**Os04g0535600 (beta-fructofuranosidase), Oryza sativa**

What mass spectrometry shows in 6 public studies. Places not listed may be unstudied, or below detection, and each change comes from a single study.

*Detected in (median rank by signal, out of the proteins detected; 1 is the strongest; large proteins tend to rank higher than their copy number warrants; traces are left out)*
* leaf [#670 of 7700 (4 studies, 380 to 2300)]
* seedling [#1100 of 4200 (1 study)]
* shoot [#2200 of 4300 (1 study)]
* shoot (Oryza sativa with Rhizoctonia solani) [#2400 of 4300 (1 study)]

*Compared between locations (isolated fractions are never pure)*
* Oryza sativa | seed vs leaf | 12x lower (n=3)